== Fatty acid composition of retail conventional whole cow's milk sold in Thailand ==

Commercial cow's milk products bought in Thai retail stores were analysed for their fatty acids by gas chromatography–mass spectrometry with absolute quantification. These are conventional, unsweetened whole milks with different heat treatments (ultra-high temperature, sterilized and pasteurized). The products were sampled as part of a survey that compared dairy milk with plant-based alternatives.

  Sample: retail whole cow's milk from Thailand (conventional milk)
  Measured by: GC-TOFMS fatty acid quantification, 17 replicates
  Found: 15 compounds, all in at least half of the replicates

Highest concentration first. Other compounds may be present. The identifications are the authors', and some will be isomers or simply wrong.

  FA 16:0
  FA 18:1
  FA 4:0
  FA 14:0
  FA 12:0
  FA 18:0
  FA 6:0
  FA 10:0
  FA 8:0
  FA 16:1
  FA 14:1
  FA 15:0
  FA 17:0
  FA 22:0
  FA 24:0

These short chains come from fat synthesis in the mammary gland of ruminants and are largely missing from plant oils. Odd-chain acids such as 15:0 and 17:0 are present at low levels; they come from rumen bacteria.